# Complement component 4 binding protein alpha (C4BPA), Sus scrofa [A0A287BTH4]

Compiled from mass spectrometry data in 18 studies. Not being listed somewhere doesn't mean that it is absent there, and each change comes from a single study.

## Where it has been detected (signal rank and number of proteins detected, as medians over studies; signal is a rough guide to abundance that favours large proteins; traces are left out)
- blood serum — #55 of 320 (1 study)
- lung upper lobe — #320 of 2900 (1 study)
- lung — #500 of 6100 (1 study)
- lung — #520 of 4600 (1 study)
- lung lower lobe — #440 of 3200 (1 study)
- heart — #610 of 2400 (1 study)
- endometrium — #960 of 5100 (1 study)
- cerebrospinal fluid — #390 of 740 (1 study)
- granulosa cells — #1000 of 4300 (1 study)
- right atrium — #1400 of 5200 (1 study)
- small intestine submucosa — #710 of 1300 (1 study)
- ileum — #1100 of 3300 (1 study)
- breast — #950 of 2200 (1 study)
- right ventricle — #1500 of 5000 (1 study)
- left ventricle — #1500 of 5000 (1 study)
- liver — #1000 of 1900 (1 study)
- proximal colon — #1400 of 3500 (1 study)
- glomerulus — #930 of 1400 (1 study)
- left atrium — #1800 of 5200 (1 study)
- cecum — #1700 of 3500 (1 study)
- skeletal muscle — #1800 of 3000 (1 study)
- duodenum — #2200 of 3500 (1 study)
- cerebral cortex — #2700 of 4600 (1 study)

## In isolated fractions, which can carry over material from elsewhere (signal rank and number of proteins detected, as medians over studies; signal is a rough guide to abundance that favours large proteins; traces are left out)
- blood plasma, depleted of abundant proteins — #50 of 620 (2 studies, 36 to 64)
- blood serum, depleted of abundant proteins — #73 of 390 (1 study)
- breast, decellularized extracellular matrix — #330 of 1300 (1 study)

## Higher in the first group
- Duchenne muscular dystrophy model (DMD exon 52 deletion) vs wild type [skeletal muscle (tibialis cranialis) of 3.5-month-old pigs]: 1.6x (n=3)

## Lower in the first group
- abdominal sepsis with early APRV vs sham laparotomy [blood plasma of female Yorkshire pigs depleted of abundant proteins, 36 h into the experiment]: 2.2x (n=4)
- endpoint after lavage and harmful ventilation vs before injury [lung biopsies of anaesthetised Yorkshire pigs]: 11x (n=2)